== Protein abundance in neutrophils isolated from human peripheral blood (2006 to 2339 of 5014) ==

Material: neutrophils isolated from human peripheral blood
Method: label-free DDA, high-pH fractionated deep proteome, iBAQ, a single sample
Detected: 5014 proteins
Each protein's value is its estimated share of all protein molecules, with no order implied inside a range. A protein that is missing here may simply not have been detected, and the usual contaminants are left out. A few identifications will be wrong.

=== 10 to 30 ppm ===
ABR (Active breakpoint cluster region-related protein); ACAD9 (Complex I assembly factor ACAD9, mitochondrial); ACO1 (Cytoplasmic aconitate hydratase); ACTN4; ACYP1 (Acylphosphatase-1); ACYP2 (Acylphosphatase-2); ADAR (Double-stranded RNA-specific adenosine deaminase); ADRM1 (Proteasomal ubiquitin receptor ADRM1); AGAP2 (Arf-GAP with GTPase, ANK repeat and PH domain-containing protein 2); AGFG1 (Arf-GAP domain and FG repeat-containing protein 1).
AGK (Acylglycerol kinase, mitochondrial); AGO1 (Protein argonaute-1); ANKFY1 (Rabankyrin-5); AP2A2 (AP-2 complex subunit alpha-2); AP3M1 (AP-3 complex subunit mu-1); APCS (Serum amyloid P-component); ARAF (Serine/threonine-protein kinase A-Raf); ARL11 (ADP-ribosylation factor-like protein 11); ARPC1A (Actin-related protein 2/3 complex subunit 1A); ATG12 (Ubiquitin-like protein ATG12).
ATP11A (Phospholipid-transporting ATPase IH); ATP11B (Phospholipid-transporting ATPase IF); B4GALT5 (Beta-1,4-galactosyltransferase 5); BBX (HMG box transcription factor BBX); BCL2L15 (Bcl-2-like protein 15); BCLAF1 (Bcl-2-associated transcription factor 1); BET1 (BET1 homolog); BORCS6 (BLOC-1-related complex subunit 6); BTK (Tyrosine-protein kinase BTK); BZW1 (eIF5-mimic protein 2).
C4A/C4B (Complement C4-A); C6orf120 (UPF0669 protein C6orf120); CAD (Multifunctional protein CAD); CCAR1 (Cell division cycle and apoptosis regulator protein 1); CCNY (Cyclin-Y); CCZ1/CCZ1B (Vacuolar fusion protein CCZ1 homolog); CD300LF (CMRF35-like molecule 1); CD74 (HLA class II histocompatibility antigen gamma chain); CDS2 (Phosphatidate cytidylyltransferase 2); CEACAM21 (Cell adhesion molecule CEACAM21).
CEBPB (CCAAT/enhancer-binding protein beta); CHID1 (Chitinase domain-containing protein 1); CHMP1B (Charged multivesicular body protein 1b); CIAO2B (Cytosolic iron-sulfur assembly component 2B); CLIP1 (CAP-Gly domain-containing linker protein 1); COL1A1 (Collagen alpha-1(I) chain); COMMD1 (COMM domain-containing protein 1); COX6B1 (Cytochrome c oxidase subunit 6B1); COX7A2L (Cytochrome c oxidase subunit 7A2-like, mitochondrial); CP (Ceruloplasmin).
CRYZL1 (Quinone oxidoreductase-like protein 1); CUL2 (Cullin-2); CUL5 (Cullin-5); CUTC (Copper homeostasis protein cutC homolog); CXCL3 (C-X-C motif chemokine 3); CXorf38 (Uncharacterized protein CXorf38); CYC1 (Cytochrome c1, heme protein, mitochondrial); DAZAP1 (DAZ-associated protein 1); DCAF7 (DDB1- and CUL4-associated factor 7); DCTN4 (Dynactin subunit 4).
DDAH1 (N(G),N(G)-dimethylarginine dimethylaminohydrolase 1); DDX42 (ATP-dependent RNA helicase DDX42); DDX5 (Probable ATP-dependent RNA helicase DDX5); DENND1C (DENN domain-containing protein 1C); DENND3 (DENN domain-containing protein 3); DHRS4/DHRS4L1 (Dehydrogenase/reductase SDR family member 4); DLAT (Dihydrolipoyllysine-residue acetyltransferase component of pyruvate dehydrogenase complex, mitochondrial); DNPH1 (5-hydroxymethyl-dUMP N-hydrolase); DOCK5 (Dedicator of cytokinesis protein 5); DPEP2 (Dipeptidase 2).
DUSP22 (Dual specificity protein phosphatase 22); DUT (Deoxyuridine 5'-triphosphate nucleotidohydrolase, mitochondrial); EIF2B1 (Translation initiation factor eIF2B subunit alpha); EIF3M (Eukaryotic translation initiation factor 3 subunit M); EPB42 (Protein 4.2); ERG28 (Ergosterol biosynthetic protein 28 homolog); ERGIC3 (Endoplasmic reticulum-Golgi intermediate compartment protein 3); ESYT2 (Extended synaptotagmin-2); EXOC2 (Exocyst complex component 2); EXOC4 (Exocyst complex component 4).
EXOC5 (Exocyst complex component 5); EXOC7 (Exocyst complex component 7); FAHD1 (Oxaloacetate tautomerase FAHD1, mitochondrial); FAM98B (Protein FAM98B); FBXO38 (F-box only protein 38); FGD4 (FYVE, RhoGEF and PH domain-containing protein 4); FHIP2A (FHF complex subunit HOOK interacting protein 2A); FKBP3 (Peptidyl-prolyl cis-trans isomerase FKBP3); FKBP8 (Peptidyl-prolyl cis-trans isomerase FKBP8); FUCA2 (Plasma alpha-L-fucosidase).
GALE (UDP-glucose 4-epimerase); GALK2 (N-acetylgalactosamine kinase); GALT (Galactose-1-phosphate uridylyltransferase); GGA3 (ADP-ribosylation factor-binding protein GGA3); GMDS (GDP-mannose 4,6 dehydratase); GORASP2 (Golgi reassembly-stacking protein 2); GRIPAP1 (GRIP1-associated protein 1); HACD3 (Very-long-chain (3R)-3-hydroxyacyl-CoA dehydratase 3); HDDC3 (Guanosine-3',5'-bis(diphosphate) 3'-pyrophosphohydrolase MESH1); HERC4 (Probable E3 ubiquitin-protein ligase HERC4).
HIBCH (3-hydroxyisobutyryl-CoA hydrolase, mitochondrial); HIKESHI (Protein Hikeshi); HPX (Hemopexin); HRG (Histidine-rich glycoprotein); HSH2D (Hematopoietic SH2 domain-containing protein); IARS2 (Isoleucine--tRNA ligase, mitochondrial); IDH3A (Isocitrate dehydrogenase [NAD] subunit alpha, mitochondrial); IFIT3 (Interferon-induced protein with tetratricopeptide repeats 3); IGHG3 (Immunoglobulin heavy constant gamma 3); IGSF6 (Immunoglobulin superfamily member 6).
IK (Protein Red); IKBKG (NF-kappa-B essential modulator); ILVBL (2-hydroxyacyl-CoA lyase 2); KHNYN (Protein KHNYN); LAMTOR2 (Ragulator complex protein LAMTOR2); LAT2 (Linker for activation of T-cells family member 2); LMF1 (Lipase maturation factor 1); LONP1 (Lon protease homolog, mitochondrial); LPGAT1 (Acyl-CoA:lysophosphatidylglycerol acyltransferase 1); MAP1LC3B/MAP1LC3B2/MAP1LC3A (Microtubule-associated protein 1 light chain 3 beta).
MAPRE2 (Microtubule-associated protein RP/EB family member 2); MCMBP (Mini-chromosome maintenance complex-binding protein); METAP2 (Methionine aminopeptidase 2); METTL9 (Protein-L-histidine N-pros-methyltransferase); MICU2 (Calcium uptake protein 2, mitochondrial); MMGT1 (ER membrane protein complex subunit 5); MRE11 (Double-strand break repair protein MRE11); MT-CO3 (Cytochrome c oxidase subunit 3); MTHFS (5-formyltetrahydrofolate cyclo-ligase); MTURN (Maturin).
MYD88 (Myeloid differentiation primary response protein MyD88); NAP1L1 (Nucleosome assembly protein 1-like 1); NCBP1 (Nuclear cap-binding protein subunit 1); NCK1 (SH2/SH3 adapter protein NCK1); NDUFA10 (NADH dehydrogenase [ubiquinone] 1 alpha subcomplex subunit 10, mitochondrial); NDUFS1 (NADH-ubiquinone oxidoreductase 75 kDa subunit, mitochondrial); NHLRC2 (NHL repeat-containing protein 2); NPTN (Neuroplastin); NRDC (Nardilysin); NRF1 (Nuclear respiratory factor 1).
NT5C3A (Cytosolic 5'-nucleotidase 3A); NUBP1 (Cytosolic Fe-S cluster assembly factor NUBP1); NUDT1 (Oxidized purine nucleoside triphosphate hydrolase); NUP210 (Nuclear pore membrane glycoprotein 210); NUP54 (Nucleoporin p54); NUP93 (Nuclear pore complex protein Nup93); OGA (Protein O-GlcNAcase); OPA1 (Dynamin-like GTPase OPA1, mitochondrial); OSBPL2 (Oxysterol-binding protein-related protein 2); OXR1 (Oxidation resistance protein 1).
PAAF1 (Proteasomal ATPase-associated factor 1); PACS1 (Phosphofurin acidic cluster sorting protein 1); PAG1 (Phosphoprotein associated with glycosphingolipid-enriched microdomains 1); PAPSS1 (Bifunctional 3'-phosphoadenosine 5'-phosphosulfate synthase 1); PARP4 (Protein mono-ADP-ribosyltransferase PARP4); PCYT1A (Choline-phosphate cytidylyltransferase A); PCYT2 (Ethanolamine-phosphate cytidylyltransferase); PDE6D (Retinal rod rhodopsin-sensitive cGMP 3',5'-cyclic phosphodiesterase subunit delta); PDHB (Pyruvate dehydrogenase E1 component subunit beta, mitochondrial); PDIA5 (Protein disulfide-isomerase A5).
PDLIM2 (PDZ and LIM domain protein 2); PDS5A (Sister chromatid cohesion protein PDS5 homolog A); PEA15 (Astrocytic phosphoprotein PEA-15); PEAK3 (Protein PEAK3); PEPD (Xaa-Pro dipeptidase); PGM3 (Phosphoacetylglucosamine mutase); PHOSPHO1 (Phosphoethanolamine/phosphocholine phosphatase); PIP4K2C (Phosphatidylinositol 5-phosphate 4-kinase type-2 gamma); PLAA (Phospholipase A-2-activating protein); PLD1 (Phospholipase D1).
PNN (Pinin); POLR2B (DNA-directed RNA polymerase II subunit RPB2); POLR2D (DNA-directed RNA polymerase II subunit RPB4); POLR2H (DNA-directed RNA polymerases I, II, and III subunit RPABC3); POLR2L (DNA-directed RNA polymerases I, II, and III subunit RPABC5); PPIF (Peptidyl-prolyl cis-trans isomerase F, mitochondrial); PPIH (Peptidyl-prolyl cis-trans isomerase H); PPIP5K2 (Inositol hexakisphosphate and diphosphoinositol-pentakisphosphate kinase 2); PPP1R21 (Protein phosphatase 1 regulatory subunit 21); PPP1R3D (Protein phosphatase 1 regulatory subunit 3D).
PPP1R8 (Nuclear inhibitor of protein phosphatase 1); PRAF2 (PRA1 family protein 2); PREB (Guanine nucleotide-exchange factor SEC12); PRPF31 (U4/U6 small nuclear ribonucleoprotein Prp31); PRPF4 (U4/U6 small nuclear ribonucleoprotein Prp4); PRUNE1 (Exopolyphosphatase PRUNE1); PSMB5 (Proteasome subunit beta type-5); PTER (N-acetyltaurine hydrolase); PUF60 (Poly(U)-binding-splicing factor PUF60); QNG1 (Queuosine 5'-phosphate N-glycosylase/hydrolase).
RAB3A (Ras-related protein Rab-3A); RAB3GAP1 (Rab3 GTPase-activating protein catalytic subunit); RAB3GAP2 (Rab3 GTPase-activating protein non-catalytic subunit); RAD23A (UV excision repair protein RAD23 homolog A); RAD50 (DNA repair protein RAD50); RANGAP1 (Ran GTPase-activating protein 1); RAP1GAP2 (Rap1 GTPase-activating protein 2); RAP1GDS1 (Rap1 GTPase-GDP dissociation stimulator 1); RASA2 (Ras GTPase-activating protein 2); RAVER1 (Ribonucleoprotein PTB-binding 1).
RECQL (ATP-dependent DNA helicase Q1); REL (Proto-oncogene c-Rel); RENBP (N-acylglucosamine 2-epimerase); RGS2 (Regulator of G-protein signaling 2); RIC8A (Chaperone Ric-8A); RIN3 (Ras and Rab interactor 3); RIPK1 (Receptor-interacting serine/threonine-protein kinase 1); RNPS1 (RNA-binding protein with serine-rich domain 1); RPL23 (Large ribosomal subunit protein uL14); RXRA (Retinoic acid receptor RXR-alpha).
SAMSN1 (SAM domain-containing protein SAMSN-1); SAP18 (Histone deacetylase complex subunit SAP18); SAR1B (Small COPII coat GTPase SAR1B); SART3 (Spliceosome associated factor 3, U4/U6 recycling protein); SDF2 (Stromal cell-derived factor 2); SERPINA3 (Alpha-1-antichymotrypsin); SERPINF2 (Alpha-2-antiplasmin); SERPING1 (Plasma protease C1 inhibitor); SF3B4 (Splicing factor 3B subunit 4); SIRT5 (NAD-dependent protein deacylase sirtuin-5, mitochondrial).
SLC17A5 (Sialin); SLC25A20 (Mitochondrial carnitine/acylcarnitine carrier protein); SLC27A3 (Long-chain fatty acid transport protein 3); SLC3A2 (Amino acid transporter heavy chain SLC3A2); SMAD2 (Mothers against decapentaplegic homolog 2); SMARCA5 (SWI/SNF-related matrix-associated actin-dependent regulator of chromatin subfamily A member 5); SMARCE1 (SWI/SNF-related matrix-associated actin-dependent regulator of chromatin subfamily E member 1); SNF8 (Vacuolar-sorting protein SNF8); SNRNP40 (U5 small nuclear ribonucleoprotein 40 kDa protein); SNRPB2 (U2 small nuclear ribonucleoprotein B'').
SP100 (Nuclear autoantigen Sp-100); SPPL2A (Signal peptide peptidase-like 2A); SPTLC1 (Serine palmitoyltransferase 1); SRM (Spermidine synthase); SRPK1 (SRSF protein kinase 1); SSR1 (Translocon-associated protein subunit alpha); STRN3 (Striatin-3); STT3A (Dolichyl-diphosphooligosaccharide--protein glycosyltransferase subunit STT3A); STT3B (Dolichyl-diphosphooligosaccharide--protein glycosyltransferase subunit STT3B); STX12 (Syntaxin-12).
SUCLA2 (Succinate--CoA ligase [ADP-forming] subunit beta, mitochondrial); SYNE2 (Nesprin-2); SYNGR1 (Synaptogyrin-1); TAF15 (TATA-binding protein-associated factor 2N); TBC1D15 (TBC1 domain family member 15); TBK1 (Serine/threonine-protein kinase TBK1); TIA1 (Cytotoxic granule associated RNA binding protein TIA1); TLR2 (Toll-like receptor 2); TM9SF3 (Transmembrane 9 superfamily member 3); TMCC3 (Transmembrane and coiled-coil domain protein 3).
TMEM120A (Transmembrane protein 120A); TMEM63A (Mechanosensitive cation channel TMEM63A); TMT1A (Thiol S-methyltransferase TMT1A); TOR2A (Torsin-2A); TOR4A (Torsin-4A); TP53I3 (Quinone oxidoreductase PIG3); TPK1 (Thiamine pyrophosphokinase 1); TPMT (Thiopurine S-methyltransferase); TPRKB (EKC/KEOPS complex subunit TPRKB); TRAPPC5 (Trafficking protein particle complex subunit 5).
TRAPPC6B (Trafficking protein particle complex subunit 6B); TTC1 (Tetratricopeptide repeat protein 1); TTPAL (Alpha-tocopherol transfer protein-like); TXNIP (Thioredoxin-interacting protein); UBASH3B (Ubiquitin-associated and SH3 domain-containing protein B); UBL4A (Ubiquitin-like protein 4A); UFD1 (Ubiquitin recognition factor in ER-associated degradation protein 1); UFL1 (E3 UFM1-protein ligase 1); UPP1 (Uridine phosphorylase 1); USP9X (Ubiquitin carboxyl-terminal hydrolase 9X).
VAC14 (Protein VAC14 homolog); VPS36 (Vacuolar protein-sorting-associated protein 36); VPS41 (Vacuolar protein sorting-associated protein 41 homolog); VPS4A (Vacuolar protein sorting-associated protein 4A); WASHC2C (WASH complex subunit 2C); WDR82 (WD repeat-containing protein 82); XPOT (Exportin-T); ZNF510 (Zinc finger protein 510); ZNF512 (Zinc finger protein 512).

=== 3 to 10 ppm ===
ACP2 (Lysosomal acid phosphatase); ARHGAP27 (Rho GTPase-activating protein 27); ARMC10 (Armadillo repeat-containing protein 10); ASH2L (Set1/Ash2 histone methyltransferase complex subunit ASH2); AZGP1 (Zinc-alpha-2-glycoprotein); BAG6 (Large proline-rich protein BAG6); BICD2 (Protein bicaudal D homolog 2); BLOC1S1 (Biogenesis of lysosome-related organelles complex 1 subunit 1); BPGM (Bisphosphoglycerate mutase); C11orf68 (UPF0696 protein C11orf68); CDV3 (Protein CDV3 homolog); CMTM2 (CKLF-like MARVEL transmembrane domain-containing protein 2); COMMD5 (COMM domain-containing protein 5); CSGALNACT2 (Chondroitin sulfate N-acetylgalactosaminyltransferase 2); CTCF (Transcriptional repressor CTCF); CWF19L1 (CWF19-like protein 1); CYTH4 (Cytohesin-4); EEFSEC (Selenocysteine-specific elongation factor); FAM120A (Constitutive coactivator of PPAR-gamma-like protein 1); GABARAP/GABARAPL1 (Gamma-aminobutyric acid receptor-associated protein); GBP2 (Guanylate-binding protein 2); GFPT1 (Glutamine--fructose-6-phosphate aminotransferase [isomerizing] 1).
HYI (Putative hydroxypyruvate isomerase); HYPK (Huntingtin-interacting protein K); IFIT2 (Interferon-induced protein with tetratricopeptide repeats 2); IKZF1 (DNA-binding protein Ikaros); JAK1 (Tyrosine-protein kinase JAK1); NAA15 (N-alpha-acetyltransferase 15, NatA auxiliary subunit); NECAP1 (Adaptin ear-binding coat-associated protein 1); NLRX1 (NLR family member X1); NMNAT1 (Nicotinamide/nicotinic acid mononucleotide adenylyltransferase 1); NUP107 (Nuclear pore complex protein Nup107); NUP155 (Nuclear pore complex protein Nup155); NUP85 (Nuclear pore complex protein Nup85); PDLIM5 (PDZ and LIM domain protein 5); PFKFB4 (6-phosphofructo-2-kinase/fructose-2,6-bisphosphatase 4); PGGT1B (Geranylgeranyl transferase type-1 subunit beta); PLAU (Urokinase-type plasminogen activator); PPME1 (Protein phosphatase methylesterase 1); PSIP1 (PC4 and SFRS1-interacting protein); PSMF1 (Proteasome inhibitor PI31 subunit); RNASEL (2-5A-dependent ribonuclease); SLC44A1 (Choline transporter-like protein 1); SMNDC1 (Survival of motor neuron-related-splicing factor 30).
SPNS1 (Protein spinster homolog 1); SRP54 (Signal recognition particle subunit SRP54); TAB1 (TGF-beta-activated kinase 1 and MAP3K7-binding protein 1); TARM1 (T-cell-interacting, activating receptor on myeloid cells protein 1); TBC1D13 (TBC1 domain family member 13); UBA5 (Ubiquitin-like modifier-activating enzyme 5); UBE2G1 (Ubiquitin-conjugating enzyme E2 G1); UBR4 (E3 ubiquitin-protein ligase UBR4); UNC45A (Protein unc-45 homolog A); USP4 (Ubiquitin carboxyl-terminal hydrolase 4); WNK1 (Serine/threonine-protein kinase WNK1).